Oryza sativa Glutamine-dependent NAD(+) synthetase (Os07g0167100) [Q0D8D4]

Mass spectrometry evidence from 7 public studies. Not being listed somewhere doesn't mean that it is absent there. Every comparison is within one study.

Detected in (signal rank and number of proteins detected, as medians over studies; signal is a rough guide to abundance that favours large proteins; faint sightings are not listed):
leaf | #2500 of 6800 (6 studies, 970 to 4400)
leaf (Oryza sativa with Magnaporthe oryzae) | #1600 of 2300 (1 study)
seedling | #2900 of 4200 (1 study)
seed | #3600 of 6000 (1 study)